== Proteome of circle of Willis arteries from young male mice (rows 1–362 of 3986) ==

The circle of Willis is the ring of arteries at the base of the brain that connects the major cerebral arteries and helps keep brain perfusion steady. The anterior, middle and posterior cerebral arteries and their main branches were dissected from the brains of 2–3-month-old male C57BL/6J mice, rinsed, and lysed whole for label-free proteomics. These young animals served as the reference group in a study of vascular aging.

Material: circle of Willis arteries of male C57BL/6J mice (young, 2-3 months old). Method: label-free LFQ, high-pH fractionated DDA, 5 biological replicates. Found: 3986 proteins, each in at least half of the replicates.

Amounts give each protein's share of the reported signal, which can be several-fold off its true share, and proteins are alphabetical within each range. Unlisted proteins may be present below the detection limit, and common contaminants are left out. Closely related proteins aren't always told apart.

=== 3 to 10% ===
Hbb-bs; Hist2h2aa1/H2ac20.

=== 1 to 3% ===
Acta2; Actg1; H2bc12/H2bc4/H2bc9/…; Hba; Mpz; Slc25a4; Tagln; Tpm1; Vim.

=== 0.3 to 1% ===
Aco2; Actbl2; Alb; Aldh2; Anxa2; Anxa5; Atp1a2; Atp1a3; Atp1b1; Atp5f1a; Atp5f1b; Atp5f1d; Atp5pb; Ckb; Gapdh.
Gfap; H1-0; H1-2; H1-4; H3-5/H3-3a; H4c1; Hsp90ab1; Hspa8; Mbp; Mdh1; Nefl; Nefm; Plp1; Ppia; Prdx5.
Tpm2; Tuba1a; Tubb2a; Tubb4b; Ywhaz.

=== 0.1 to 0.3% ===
Abat; Acat1; Actn1; Actn4; Add3; Ahnak; Alcam; Aldoa; Ap2b1; Atp1a1; Atp1b2; Atp1b3; Atp5me; Atp5pd; Atp5po; Basp1; Ca2; Cald1; Calm3/Calm2/Calm1/…; Camk2b; Cav1.
Cavin1; Cfl1; Ckmt1; Cltc; Cnp; Col1a1; Col1a2; Cox4i1; Cox5a; Crip1; Cs; Csrp1; Cycs; Dlst; Dpysl2; Eef1a1; Eno1; Fbln5; Flna; Gap43; Gdi2.
Glud1; Glul; Gnai2; Gnb1; Got2; Gpi; Gstm1; H1-5; H2az2/H2az1; Hadha; Hars2; Hip1; Hnrnpa2b1; Hnrnpa3; Hsp90aa1; Hsp90b1; Hspd1; Hspe1; Kiaa1671; Ldha; Ldhb.
Lmna; Mdh2; Mif; Mtco2; Myl6; Myl9; Ndufa10; Ndufa4; Nefh; Npc2; Nxn; Ogdh; Pdia3; Pgk1; Pkm; Ppp1cb; Prdx1; Prdx6; Ptgds; Rab6a; Rap1b.
Rps27a; Sdha; Slc1a2; Slc25a3; Slc25a5; Sorbs2; Sptan1; Sptbn1; Stmn1; Tagln2; Thy1; Tkt; Tpi1; Tpm3; Tppp; Tuba4a; Tubb5; Vcl; Vcp; Vdac1; Vdac3.
Ywhae; Ywhag; Ywhah; Ywhaq.

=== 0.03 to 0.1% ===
Aaas; Acaa2; Acadl; Acly; Add1; Ak1; Ak3; Aldh4a1.
Aldh6a1; Aldoc; Anpep; Anxa6; Aoc3; Ap1b1; Apoa1; Arf1/Arf3/Arf2.
Arf5; Arhgdia; Atp2a2; Atp5f1c; Atp5f1e; Atp5if1; Atp5mf; Atp5mg.
Atp5mj; Atp6v1a; Atp6v1b2; Atp6v1c1; Bcam; Bcap31; Calb1; Calr.
Canx; Cap1; Cd81; Cd9; Cdc42; Cend1; Chchd3; Clta.
Cnn1; Copg1; Cox5b; Cox6c; Cox7b; Cp; Crnkl1; Crym.
Csrp2; Cyb5r3; Dbi; Dcn; Des; Dhodh; Dlat; Dld.
Dnm1; Dpysl3; Dstn; Dync1h1; Echs1; Eci1; Eef2; Ehd2.
Eno2; Epb41l2; Ephx1; Etfa; Etfb; Fermt2; Fmod; Gatd3.
Gh1; Gnao1; Gnaq; Gnb2; Gng12; Got1; Gpm6a; Gstm2.
Gsto1; H1-3; Hadh; Hadhb; Hk1; Hnrnpa0; Hnrnpd; Hnrnph1.
Hnrnpk; Hnrnpl; Hnrnpu; Hpca; Hsd17b10; Hspa5; Hspa9; Idh2.
Idh3a; Immt; Inpp4a; Isoc2a; Isyna1; Ivd; Lamb2; Lgals1.
Lman2; Lmnb1; Marcks; Msn; Myh11; Myh9; Myl1; Myl12b.
Mylk; Ncam1; Ndrg1; Ndufb5; Ndufs1; Ndufs3; Nme2; Nsf.
Nup85; Ogn; Osbpl1a; P4hb; Pcbp1; Pcsk1n; Pdgfrb; Pdha1.
Pdhb; Pdlim7; Pebp1; Pfn1; Pgam1; Pgd; Pgm5; Pgrmc1.
Picalm; Pkp4; Plec; Ppib; Ppp2r1a; Prdx2; Prdx3; Prdx4.
Prelp; Ptbp1; Ptgis; Ptma; Ptms; Ptpmt1; Pygm; Pzp.
Rab11b/Rab11a; Rab14; Rab1a; Rab3a; Rac1; Rack1; Rpl11; Rpl17.
Rpl19; Rps18; Rps19; Rps8; Rps9; Rpsa; Rtn1; Rtn3.
S100a6; Sdhb; Septin7; Serpina1d; Serpina1e; Sfpq; Slc16a1; Slc1a3.
Slc25a11; Slc25a12; Slc3a2; Slc4a4; Snap91; Snca; Sod1; Stx1b.
Stxbp1; Sucla2; Syn1; Syp; Syt1; Tf; Tln1; Tpm4.
Trp53i11; Tuba1b; Tufm; Uba1; Ube2n; Uchl1; Uqcrb; Uqcrc1.
Uqcrc2; Uqcrfs1; Uqcrq; Vamp3; Vdac2; Wdr1; Ywhab.

Smooth muscle contractile proteins such as aortic smooth muscle actin, transgelin and tropomyosins rank near the top, as expected for arterial wall. Hemoglobin and albumin point to residual blood in the vessels. Myelin proteins (P0, myelin basic protein, proteolipid protein), neurofilaments and GFAP show that nervous tissue adhering to the dissected arteries was carried over; P0 is a peripheral myelin protein, consistent with cranial nerve fragments at the base of the brain.